== Bos taurus DDX19A (ATP-dependent RNA helicase DDX19A) ==

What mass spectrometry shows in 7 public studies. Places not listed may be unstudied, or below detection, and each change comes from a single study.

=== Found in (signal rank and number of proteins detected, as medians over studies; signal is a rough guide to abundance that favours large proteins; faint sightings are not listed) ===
- rumen epithelium	rank 1200 of 3000 (1 study)
- granulosa cells	rank 1600 of 4100 (1 study)
- testis	rank 2000 of 4400 (1 study)
- cumulus cells	rank 1400 of 2100 (1 study)
- anterior pituitary	rank 2600 of 3800 (1 study)
- arcuate nucleus	rank 2900 of 4300 (1 study)

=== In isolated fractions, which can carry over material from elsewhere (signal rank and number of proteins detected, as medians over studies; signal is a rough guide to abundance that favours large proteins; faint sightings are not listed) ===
- lens cortex, insoluble fraction	rank 240 of 1200 (1 study)